# YMR099C Glucose-6-phosphate 1-epimerase, Saccharomyces cerevisiae

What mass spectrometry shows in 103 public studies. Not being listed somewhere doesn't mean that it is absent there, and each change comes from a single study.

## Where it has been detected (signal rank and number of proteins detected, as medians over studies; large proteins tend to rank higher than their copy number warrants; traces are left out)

  cultured cells	no. 440 of 2800 (92 studies, middle half 350 to 550)
  colonies	no. 460 of 2500 (1 study)
  meiotic cells	no. 540 of 2600 (1 study)

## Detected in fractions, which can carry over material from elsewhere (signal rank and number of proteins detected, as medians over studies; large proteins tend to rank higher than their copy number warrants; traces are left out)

  cultured cells, cytosol	no. 300 of 2600 (1 study)
  cultured cells, soluble fraction	no. 320 of 2200 (4 studies, 220 to 480)
  cultured cells, monosome fraction F1	no. 250 of 1000 (1 study)
  cultured cells, polysome fraction F2 (disomes)	no. 260 of 920 (1 study)
  cultured cells, nucleus	no. 500 of 3300 (1 study)
  cultured cells, insoluble fraction	no. 740 of 3000 (2 studies, 510 to 960)
  cultured cells, chromatin	no. 940 of 4000 (1 study)
  cultured cells, 12,000 g pellet	no. 920 of 3600 (1 study)
  cultured cells, 24,000 g pellet	no. 910 of 3400 (1 study)
  cultured cells, mitochondria	no. 900 of 3300 (2 studies, 620 to 1200)
  cultured cells, 3,000 g pellet	no. 990 of 3900 (1 study)
  cultured cells, 1,000 g pellet	no. 1000 of 3900 (1 study)
  cultured cells, 6,000 g pellet	no. 1100 of 4000 (1 study)

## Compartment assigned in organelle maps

  cytosol	yeast cells

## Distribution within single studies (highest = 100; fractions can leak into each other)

  fractions of cultured cells: whole 100, ER membranes, Rtn1 immunoisolation 34, carbonate-washed membranes 27, crude membranes 24
  fractions of cultured cells: 30 kDa filter retentate 100, 50 kDa filter retentate 36, 100 kDa filter retentate 17
  fractions of cultured cells: cytosol 100, 3,000 g pellet 32, 1,000 g pellet 28, 6,000 g pellet 25, down to 78,000 g pellet 4

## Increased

  46 °C for 30 min vs 25 °C [soluble fraction of Saccharomyces cerevisiae cultures]: 1.5-fold (n=3)
  nitrogen limitation (C/N 50) vs carbon limitation [Saccharomyces cerevisiae chemostat cultures at dilution rate 0.2 per hour]: 1.5-fold (n=2)
  desiccated and rehydrated soluble fraction vs total lysate [clarified lysate of Saccharomyces cerevisiae BY4742 cells from log-phase culture]: 1.7-fold (n=3)
  37 °C vs 23 °C in wild type [mitochondria isolated from Saccharomyces cerevisiae YPH499 cells]: 1.6-fold (n=4)

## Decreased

  0.45 mM H2O2 (15 min) vs untreated, monosome fraction [sucrose gradient fractions of formaldehyde-crosslinked cytoplasmic extracts from Saccharomyces cerevisiae BY4741 cells]: 2.8-fold (n=4)
  10 mM 3-AT (15 min) vs untreated, monosome fraction [sucrose gradient fractions of formaldehyde-crosslinked cytoplasmic extracts from Saccharomyces cerevisiae BY4741 cells]: 2.3-fold (n=4)

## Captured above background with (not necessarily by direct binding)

  His-Hsc82 pull-down vs untagged strain pull-down [cobalt-affinity pull-downs from UV-irradiated Saccharomyces cerevisiae W303 cells]: quantified only in His-Hsc82 WT (n=3)
  His-Hsp90-Bpa pull-down vs untagged strain pull-down [cobalt-affinity pull-downs from UV-irradiated Saccharomyces cerevisiae W303 cells]: quantified only in Hsp90-Bpa (n=3)
  Pex3-TurboID pull-down vs control without TurboID, both with 100 µM biotin for 3 h [streptavidin pull-downs from Saccharomyces cerevisiae cells overexpressing Pex3 under the TEF1 promoter, grown in YPAD with biotin]: 8.8-fold (n=3)
  Phb2-FLAG pull-down vs untagged wild-type control, LDS elution [anti-FLAG pull-downs from lysed mitochondria of Saccharomyces cerevisiae]: quantified only in Phb2-FLAG (n=3)

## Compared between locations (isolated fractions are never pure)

  Elo3-isolated ER membranes vs whole cell lysate [Saccharomyces cerevisiae cells expressing Elo3 bait grown in SCD complete medium]: 1.7-fold lower (n=3)
  Rtn1-isolated ER membranes vs whole cell lysate [Saccharomyces cerevisiae cells expressing Rtn1 bait grown in SCD complete medium]: 1.7-fold lower (n=3)